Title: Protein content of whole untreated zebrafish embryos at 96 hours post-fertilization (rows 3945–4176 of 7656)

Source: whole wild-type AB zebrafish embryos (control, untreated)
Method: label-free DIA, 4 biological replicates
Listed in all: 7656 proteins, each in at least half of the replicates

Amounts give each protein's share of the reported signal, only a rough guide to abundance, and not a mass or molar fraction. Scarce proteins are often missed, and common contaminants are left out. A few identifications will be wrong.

3945. ckap5, Cytoskeleton-associated protein 5 isoform X1 [A0A8M3AP08]: 17 ppm
3946. cb233, Protein-serine/threonine kinase [B0R159]: 17 ppm
3947. casp3b, Caspase 3, apoptosis-related cysteine peptidase b [A0A8M2BKT2]: 17 ppm
3948. zgc:171549, Huntingtin-interacting protein K [B1WB51]: 17 ppm
3949. fb13f09, Glucocorticoid receptor [Q1XHK0]: 17 ppm
3950. exosc1, Exosome complex component CSL4 [B8A4H5]: 17 ppm
3951. STX4A, Placental syntaxin 4A [Q7ZV18]: 17 ppm
3952. cb420, Cathepsin F [F1RE14]: 17 ppm
3953. tp53bp1, TP53-binding protein 1 isoform X1 [A0A8M6Z753]: 17 ppm
3954. zgc:56072, Synaptosomal-associated protein [A0A8M2B5L7]: 17 ppm
3955. agap3, Arf-GAP with GTPase, ANK repeat and PH domain-containing protein 3 isoform X1 [A0A8M3AZA0]: 17 ppm
3956. prune, Exopolyphosphatase PRUNE1 [E7F6P6]: 17 ppm
3957. chmp3, Charged multivesicular body protein 3 [Q6NY88]: 17 ppm
3958. si:ch211-142e24.2, Ectonucleotide pyrophosphatase/phosphodiesterase 1 [B0JZL7]: 17 ppm
3959. zgc:136871, S-adenosylmethionine synthase [Q1RLT0]: 17 ppm
3960. cd9l, Tetraspanin [Q1L9G6]: 17 ppm, found in 3 of 4
3961. lsg1, Large subunit GTPase 1 homolog [Q6NY89]: 17 ppm
3962. sb:eu836, Cell adhesion molecule OCAM [Q90YM0]: 17 ppm
3963. cux1a, Homeobox protein cut-like [E7F4J9]: 16 ppm
3964. zcchc6, RNA uridylyltransferase [A0A8M9Q3V3]: 16 ppm
3965. zgc:195056, Cytochrome P450 CYP2AA9 [A0PGL8]: 16 ppm
3966. cert1, Ceramide transfer protein [Q5M7Y0]: 16 ppm
3967. crlf3, Cytokine receptor-like factor 3 [Q568M3]: 16 ppm
3968. zgc:109948, 39S ribosomal protein L13, mitochondrial [Q504D1]: 16 ppm
3969. waplb, Wings apart-like protein homolog [A0A8M9QEL9]: 16 ppm
3970. skp1a, S-phase kinase-associated protein 1 [Q6PBY8]: 16 ppm
3971. arhgef7b, Rho guanine nucleotide exchange factor 7 isoform X1 [A0A8M6Z5N5]: 16 ppm
3972. fc95g08, procollagen-lysine 5-dioxygenase [A8WIN7]: 16 ppm
3973. hddc3, Guanosine-3',5'-bis(diphosphate) 3'-pyrophosphohydrolase MESH1 [Q568P1]: 16 ppm
3974. zgc:153278, BTB/POZ domain-containing protein KCTD2 [Q0P490]: 16 ppm
3975. Bf-1, Complement C2 [F1R886]: 16 ppm
3976. zgc:100801, Ras-related protein Ral-B [Q6DC92]: 16 ppm
3977. fb54a01, small monomeric GTPase [Q5XJT7]: 16 ppm
3978. wu:fa94d09, 5'-AMP-activated protein kinase subunit gamma-1 [Q6PCS7]: 16 ppm
3979. svp[40], COUP transcription factor 2 [Q91430]: 16 ppm
3980. vps26a, Vacuolar protein sorting-associated protein 26A [Q6TNP8]: 16 ppm
3981. shc1, SHC-transforming protein 1 isoform X1 [A0A8M6Z1Z9]: 16 ppm
3982. spaca4l, Sperm acrosome membrane-associated protein 4 [A0A2R8RYF0]: 16 ppm, found in 3 of 4
3983. zgc:194209, Adipocyte plasma membrane-associated protein [B3DIS2]: 16 ppm
3984. D60, Small ribosomal subunit protein mS31 [A2BEP0]: 16 ppm
3985. zgc:55671, IST1 homolog [Q7ZVT1]: 16 ppm
3986. utp15, U3 small nucleolar RNA-associated protein 15 homolog [Q7ZW33]: 16 ppm
3987. zgc:73124, Adaptin ear-binding coat-associated protein 1 [Q6PC36]: 16 ppm
3988. si:dkey-170e5.1, Replication factor C subunit 1 [F1Q5P6]: 16 ppm
3989. si:ch211-203d1.3, protein-serine/threonine phosphatase [A0A8M9PFM1]: 16 ppm
3990. plxna2, Plexin-A2 [A0A2R8QPJ6]: 16 ppm
3991. bccip, Protein BCCIP homolog [Q5BJJ7]: 16 ppm
3992. wu:fe48d04, Bifunctional polynucleotide phosphatase/kinase isoform X1 [A0A0R4IRS4]: 16 ppm
3993. nup88, Nucleoporin 88 [A2CEI4]: 16 ppm
3994. si:dkey-85n7.5, Protein Z-dependent protease inhibitor precursor [A4IG87]: 16 ppm
3995. cb874, Guanine nucleotide-binding protein (G protein), alpha-inhibiting activity polypeptide a [Q7ZW82]: 16 ppm
3996. pom121, Nuclear envelope pore membrane protein POM 121 [F1R543]: 16 ppm
3997. zgc:86735, RING-type E3 ubiquitin transferase [Q6IQJ6]: 16 ppm
3998. kat5b, Histone acetyltransferase [A0A8M9QDW0]: 16 ppm
3999. utrn, Utrophin [A0A8M9P595]: 16 ppm
4000. fu33g07, ADP-ribose pyrophosphatase, mitochondrial precursor [F1QL34]: 16 ppm
4001. fch, Ferrochelatase [Q9DFU9]: 16 ppm
4002. surf4, Surfeit locus protein 4 [Q7SZQ7]: 16 ppm
4003. myo9aa, Unconventional myosin-IXAa [E7EZG2]: 16 ppm
4004. lamb2l, Laminin subunit beta-1 isoform X1 [A0A8M9PDX2]: 16 ppm
4005. rptor, Regulatory-associated protein of MTOR, complex 1 [A0A0R4IFI0]: 16 ppm
4006. nipbla, Nipped-B-like protein A [F5HSE3]: 16 ppm
4007. mix23, Protein MIX23 [Q6PBK1]: 16 ppm
4008. icln, Methylosome subunit pICln [Q7ZTV8]: 16 ppm
4009. sc:d0144, Cell surface A33 antigen precursor [A0A0R4IIH3]: 16 ppm
4010. wu:fa12f09, Dicarbonyl/L-xylulose reductase [Q567K5]: 16 ppm
4011. cb960, RNA helicase [A0A2R9YJN8]: 16 ppm
4012. LOC101885863, Ankyrin repeat and SAM domain-containing protein 1A-like [A0A8M2BLC5]: 16 ppm
4013. cb765, Glycogen [starch] synthase [Q5RGX8]: 16 ppm
4014. glb1, Beta-galactosidase [A0A8M2B6W2]: 16 ppm
4015. si:ch211-14g4.2, OCIA domain-containing 2 [Q5RHX2]: 16 ppm, found in 3 of 4
4016. zgc:114075, Sorting nexin-1 [Q4V8Z4]: 16 ppm
4017. wu:fc95f02, Bromodomain-containing 7 [B0S7E1]: 16 ppm
4018. cul5, Cullin 5a [F1REN0]: 16 ppm
4019. si:ch211-238n5.7, BCL2-like 13 [Q1LX53]: 16 ppm
4020. RPTP[a], Receptor-type tyrosine-protein phosphatase alpha [F1QE38]: 16 ppm
4021. mypn, Myopalladin isoform X1 [F8W315]: 16 ppm
4022. zgc:56013, CDC23 (Cell division cycle 23, yeast, homolog) [Q7ZVH3]: 16 ppm
4023. nubp1, Cytosolic Fe-S cluster assembly factor nubp1 [Q6P298]: 16 ppm
4024. exosc5, Exosome complex component RRP46 [A0A8M1NAS6]: 16 ppm
4025. znf259, Zinc finger protein 259 [Q7ZTY3]: 16 ppm
4026. pkp1b, Plakophilin 1b [E7FBR0]: 16 ppm
4027. sb:cb897, Flavin-containing monooxygenase [Q6NZ32]: 16 ppm
4028. fb12g11, Upstream stimulatory factor 2 [Q1L959]: 16 ppm
4029. abhd10a, Abhydrolase domain containing 10a isoform X1 [A0A8M2BCX5]: 16 ppm
4030. aebp2, Zinc finger protein AEBP2 [Q7SXV2]: 16 ppm
4031. uqcc2, Ubiquinol-cytochrome-c reductase complex assembly factor 2 [Q6PBU7]: 16 ppm
4032. si:ch211-51c14.1, Protein kinase C and casein kinase substrate in neurons protein 3 [F1R2D9]: 16 ppm
4033. prkacbb, cAMP-dependent protein kinase [A0A8M2BIA6]: 16 ppm
4034. zgc:103670, Kinesin-like protein [A0A8M2BEB6]: 16 ppm
4035. mynn, Myoneurin [Q7ZVR6]: 16 ppm
4036. myof, Myoferlin isoform X1 [A0A8M3AY58]: 16 ppm
4037. pan2, PAN2-PAN3 deadenylation complex catalytic subunit PAN2 [A0A8M2B989]: 16 ppm
4038. mab21l2, Protein mab-21-like 2 [Q8UUZ1]: 16 ppm
4039. wu:fi41b10, Uncharacterized protein isoform X1 [F1R0Y8]: 16 ppm
4040. zgc:55590, RNA helicase [Q7ZVV8]: 16 ppm
4041. srgap3, SLIT-ROBO Rho GTPase-activating protein 3 [A0A0R4IAE2]: 16 ppm
4042. reep1, Receptor expression-enhancing protein [A0A8M9P9M3]: 16 ppm
4043. phf14, PHD finger protein 14 [A0A286Y9D1]: 16 ppm
4044. retsat, All-trans-retinol 13,14-reductase [Q5BLE8]: 16 ppm
4045. ugt1ab, UDP glucuronosyltransferase 1 family polypeptide a3 precursor [F1R1P2]: 16 ppm
4046. cep170aa, Centrosomal protein of 170 kDa isoform X1 [A0A8M3AYY4]: 16 ppm
4047. si:dkeyp-82a1.6, Si:dkeyp-82a1.6 [E9QJ57]: 16 ppm
4048. endouc, Uridylate-specific endoribonuclease C [Q1LUM3]: 16 ppm
4049. slc44a2, Choline transporter-like protein 2 [Q7SYC9]: 16 ppm
4050. acsl6, arachidonate--CoA ligase [A0A8M9P3G8]: 16 ppm
4051. zgc:103459, Small ribosomal subunit protein bS16m [Q5XJB4]: 16 ppm
4052. pald1, Paladin [Q803E0]: 16 ppm
4053. si:dkey-27b3.2, Golgi phosphoprotein 3 [E7FGM1]: 16 ppm
4054. osbpl2b, Oxysterol-binding protein [A0A8M2B8V1]: 16 ppm
4055. nrcamb, Neuronal cell adhesion molecule [A0A8M9PV37]: 16 ppm, found in 3 of 4
4056. zgc:91910, Zinc finger protein 706 [Q6AZC6]: 16 ppm
4057. eef1akmt1, EEF1A lysine methyltransferase 1 [Q6NYP8]: 16 ppm
4058. cars2, cysteine--tRNA ligase [E7FC09]: 16 ppm, found in 3 of 4
4059. ca5, Carbonic anhydrase [A8KB74]: 16 ppm
4060. xx:tdsubc_2e4, Tbcb protein [Q803K6]: 16 ppm
4061. rmdn1, Regulator of microtubule dynamics protein 1 [A7MBU4]: 16 ppm
4062. epdl2, Ependymin [F1R8R9]: 16 ppm
4063. zgc:66101, Serine/threonine-protein kinase SIK3 homolog [Q6NSM8]: 16 ppm
4064. wu:fb53a08, Sorting nexin-3 [Q3B7E7]: 16 ppm
4065. smyd2a, N-lysine methyltransferase SMYD2-A [Q5BJI7]: 16 ppm
4066. LOC101886447, Ectonucleotide pyrophosphatase/phosphodiesterase family member 2-like [A0A8M6YWJ3]: 16 ppm
4067. wbscr22, BUD23 rRNA methyltransferase and ribosome maturation factor [A3KNP4]: 16 ppm
4068. SerRS2, serine--tRNA ligase [Q7SXG8]: 16 ppm
4069. si:dkey-76i15.1, Vimentin-like [A0A2R8Q9K7]: 16 ppm
4070. timm8b, Mitochondrial import inner membrane translocase subunit [B3DGI9]: 16 ppm
4071. dctn6, Dynactin subunit 6 [Q502J7]: 16 ppm
4072. coq6, Ubiquinone biosynthesis monooxygenase COQ6, mitochondrial [F1RAX8]: 16 ppm
4073. brd1b, Bromodomain containing 1b isoform X1 [A0A8M2BA66]: 16 ppm
4074. zgc:154116, Beta-1,4-galactosyltransferase [C1KH59]: 16 ppm
4075. ryr1a, Ryanodine receptor 1 isoform X1 [A0A8M9QL69]: 16 ppm
4076. zgc:112498, Prmt3 protein [Q566T5]: 16 ppm
4077. zgc:171842, Carbonic anhydrase [A9JSU9]: 16 ppm
4078. decr2, Peroxisomal 2,4-dienoyl-CoA reductase [(3E)-enoyl-CoA-producing] [Q6NV34]: 16 ppm
4079. cela1.6, Chymotrypsin-like elastase family member 1, tandem duplicate 6 [Q6AZC0]: 16 ppm
4080. sb:cb565, Sulfate anion transporter 1 [A0A8M3ATV7]: 16 ppm
4081. lrp2, Low-density lipoprotein receptor-related protein 2 [E0AE56]: 16 ppm
4082. comta, Catechol O-methyltransferase A [F4ZGF2]: 16 ppm, found in 3 of 4
4083. baz2ba, Bromodomain adjacent to zinc finger domain protein 2B isoform X1 [A0A8M9Q6K1]: 16 ppm
4084. im:7157162, Pyruvate dehydrogenase phosphatase catalytic subunit 1 [A9JRU2]: 16 ppm
4085. zgc:112011, Polypeptide N-acetylgalactosaminyltransferase [A0A286YBK3]: 16 ppm
4086. prkd2, Serine/threonine-protein kinase [A0A8M9PLD4]: 16 ppm
4087. gca, Grancalcin [Q63ZW0]: 16 ppm
4088. vac14, Protein VAC14 homolog [Q66L58]: 16 ppm
4089. arhgap35, Rho GTPase-activating protein 35 [A5PF53]: 16 ppm
4090. im:7158869, E3 ubiquitin-protein ligase RBBP6 isoform 1 [E7EXE9]: 16 ppm
4091. slc1a3, Amino acid transporter [Q6P4V2]: 16 ppm
4092. wu:fb99h09, Protein farnesyltransferase subunit beta [Q6IQG3]: 16 ppm
4093. chimaerin, Chimerin (Chimaerin) 1 [Q7ZUT6]: 16 ppm
4094. dnajc11, DnaJ (Hsp40) homolog, subfamily C, member 11 [Q802X9]: 16 ppm
4095. kpna6, Importin subunit alpha [E7F7U9]: 16 ppm
4096. fb13d02, Nuclear pore glycoprotein p62 [A8WFZ2]: 16 ppm
4097. hmgcs1, Hydroxymethylglutaryl-CoA synthase [A0A8M1PIL7]: 16 ppm
4098. zgc:56704, AP complex subunit sigma [Q6NSP1]: 16 ppm
4099. Tim, Protein timeless homolog [E7FGL0]: 16 ppm
4100. fc25h12, FAS-associated factor 1 [B0UXY9]: 16 ppm
4101. lpcat2, Lysophosphatidylcholine acyltransferase 2 [Q502J0]: 16 ppm, found in 3 of 4
4102. AK6, Adenylate kinase isoenzyme 6 [Q6IQD6]: 16 ppm
4103. c10orf22b, 2-aminoethanethiol (Cysteamine) dioxygenase B [Q6P0S8]: 16 ppm
4104. fj86h06, Sepiapterin reductase [F1QWX4]: 16 ppm
4105. wu:fi04h11, Importin subunit alpha [Q7ZVY9]: 16 ppm
4106. eplin, Cytoskeleton-associated LIM domain protein [Q9DEY8]: 16 ppm
4107. MGC162200, Protein bicaudal D homolog 2 [A4IG44]: 16 ppm
4108. wu:fi04a11, phosphatidylinositol-3-phosphatase [Q803S4]: 16 ppm
4109. mtfp1, Mitochondrial fission process protein 1 [Q6PCS6]: 16 ppm
4110. acy3.1/acy3.2, N-acyl-aromatic-L-amino acid amidohydrolase (carboxylate-forming) A [Q6DHI0]: 16 ppm
4111. zgc:153928, CD99 molecule precursor [A0JMK7]: 16 ppm
4112. zgc:110367, Cathepsin K [Q568D6]: 16 ppm
4113. wu:fc54e04, Guanine nucleotide exchange factor MSS4 [Q6DGQ2]: 16 ppm
4114. zgc:65800, Nucleolar GTP-binding protein 2 [Q7SZQ9]: 16 ppm
4115. echdc3, Enoyl-CoA hydratase domain-containing protein 3, mitochondrial [A0PJR5]: 16 ppm
4116. tle3b, Transducin-like enhancer protein 3-B [O13168]: 16 ppm
4117. rdh10a, Retinol dehydrogenase 10-A [A1L1W4]: 16 ppm
4118. eps15l1a, Epidermal growth factor receptor substrate 15-like 1 isoform X1 [A0A8M9PFY2]: 16 ppm
4119. hm:zeh1201, Zinc finger protein 330 [Q7ZUZ8]: 16 ppm
4120. wu:fc38g10, Dynactin 3 (P22) [Q6GQL6]: 16 ppm
4121. si:ch211-122f10.4, Carboxypeptidase [F1QYP6]: 16 ppm
4122. si:dkey-190g11.7, 28S ribosomal protein S36, mitochondrial [A8WHV7]: 16 ppm
4123. exoc7, Exocyst complex component 7 [E7FC72]: 16 ppm
4124. sult2st2, Sulfotransferase [A0EXC5]: 16 ppm
4125. UbcD2, Ubiquitin-conjugating enzyme E2 E3 [B0S6A7]: 16 ppm
4126. cops4, COP9 signalosome complex subunit 4 [Q6P0H6]: 16 ppm
4127. nar, Cleavage and polyadenylation specificity factor subunit 4 [Q98881]: 16 ppm
4128. zgc:110045, Uncharacterized protein isoform X1 [A0A8M2B3G1]: 16 ppm
4129. trmt5, tRNA (guanine(37)-N(1))-methyltransferase [B8A5G9]: 16 ppm
4130. itm2b, Integral membrane protein 2 [Q803H7]: 16 ppm, found in 3 of 4
4131. rad23ab, UV excision repair protein RAD23 [Q32PS7]: 16 ppm
4132. rc3h1, RING-type E3 ubiquitin transferase [B3DIY0]: 16 ppm
4133. cactin, Splicing factor Cactin [F1Q8W0]: 16 ppm
4134. CstF-64, Cleavage stimulation factor subunit 2 isoform X1 [A0A0R4I9I2]: 16 ppm
4135. agxt, Alanine--glyoxylate aminotransferase [Q6PHK4]: 16 ppm
4136. trim3a, RING-type E3 ubiquitin transferase [E7F1U3]: 16 ppm
4137. zgc:152977, SUN domain-containing protein 1 isoform X1 [A0A8M3B4H1]: 16 ppm
4138. zgc:63532, Argininosuccinate lyase [F1RA91]: 15 ppm
4139. cb90, Methyltransferase C9orf114 homolog [Q66ID3]: 15 ppm
4140. wu:fb16f04, Lectin, mannose-binding 2 [A5PMC4]: 15 ppm
4141. comtb, Catechol O-methyltransferase B [A4IG53]: 15 ppm, found in 3 of 4
4142. zK13A21.17, Methyl-CpG binding domain protein 1 [Q7SZX5]: 15 ppm
4143. fb49c02, YTH domain-containing family protein [Q802Z0]: 15 ppm
4144. cb343, Collagen alpha-2(IX) chain precursor [Q1LXU2]: 15 ppm
4145. LOC569807, MIA SH3 domain-containing [B3DGK0]: 15 ppm, found in 3 of 4
4146. zmat2, Zinc finger matrin-type protein 2 [Q6TLH9]: 15 ppm
4147. sb:cb295, guanylate kinase [A0A2R8RJH6]: 15 ppm
4148. jpt1b, Hematological and neurological expressed 1 protein isoform X1 [A0A8M2BAY7]: 15 ppm
4149. si:ch211-217a12.1, alanine transaminase [A0A0R4IKG8]: 15 ppm
4150. nol11, Nucleolar protein 11-like [Q4V9P9]: 15 ppm
4151. rhot1a, Mitochondrial Rho GTPase 1-A [Q6NVC5]: 15 ppm
4152. ppfia1, Liprin-alpha-1 [A9JR75]: 15 ppm
4153. tprn, Taperin [A0A8M2BCS9]: 15 ppm
4154. CHUNP6885, Serine/threonine-protein phosphatase 1 regulatory subunit 10 [A3KPX4]: 15 ppm
4155. zdhhc13, Putative palmitoyltransferase ZDHHC13 [A0A0R4IQZ2]: 15 ppm
4156. zgc:158157, Death-inducer obliterator 1 [A1A5T6]: 15 ppm
4157. Tbeta-a, Thymosin beta [A0A097]: 15 ppm
4158. wu:fb30g07, 26S proteasome non-ATPase regulatory subunit 9 [F1R7L1]: 15 ppm
4159. tmx3a, Protein disulfide-isomerase tmx3a [A0A8M1N5Y4]: 15 ppm
4160. cnnm3, Metal transporter [A0A8M1RMB4]: 15 ppm
4161. hpgd, 15-hydroxyprostaglandin dehydrogenase [E7F258]: 15 ppm
4162. MKK7, Dual specificity mitogen-activated protein kinase kinase 7 [D6RRB7]: 15 ppm
4163. zgc:56063, PWP2 periodic tryptophan protein homolog (Yeast) [Q7ZUV4]: 15 ppm
4164. ogdhb, oxoglutarate dehydrogenase (succinyl-transferring) [E7EZ05]: 15 ppm
4165. si:dkey-207j16.2, PPFIA-binding protein 1a [A0A0J9YJ57]: 15 ppm
4166. im:7145131, Alpha-1,3/1,6-mannosyltransferase ALG2 [F1QPS1]: 15 ppm
4167. ppp1r21, Protein phosphatase 1 regulatory subunit 21 [Q5U3A8]: 15 ppm
4168. zgc:101778, Transducin beta-like protein 3 [Q5U3Q5]: 15 ppm
4169. gusb, Beta-glucuronidase [F1QGS9]: 15 ppm
4170. nfya, Nuclear transcription factor Y subunit [A0A8M3B723]: 15 ppm
4171. pkn2, Serine/threonine-protein kinase N2 [A7MBL8]: 15 ppm
4172. si:ch211-284e20.8, Fetuin-B precursor [A5D6T5]: 15 ppm
4173. prkar1ab, cAMP-dependent protein kinase type I-alpha regulatory subunit [Q567D1]: 15 ppm
4174. adnpa, Activity-dependent neuroprotective protein a [F1QLG5]: 15 ppm
4175. med1, Mediator of RNA polymerase II transcription subunit 1 [A0A8M9PXG2]: 15 ppm
4176. lsp1, Non-muscle caldesmon-like [A0A8M1RN68]: 15 ppm